Title: At1g02420 (Putative pentatricopeptide repeat-containing protein At1g02420), Arabidopsis thaliana

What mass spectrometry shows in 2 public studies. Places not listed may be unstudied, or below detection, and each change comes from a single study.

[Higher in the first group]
- leaves of 28-day-old Arabidopsis thaliana plants | pNHP1 line vs wild type | 2.2× (n=3)
- leaves of 28-day-old Arabidopsis thaliana plants | pNHP2 line vs wild type | 2.2× (n=3)

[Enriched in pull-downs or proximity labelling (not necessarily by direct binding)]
- anti-HA pull-downs from mitochondria purified from Arabidopsis thaliana | mtIF3-HA pull-down vs wild-type control pull-down | quantified only in mtIF3-HA (n=2)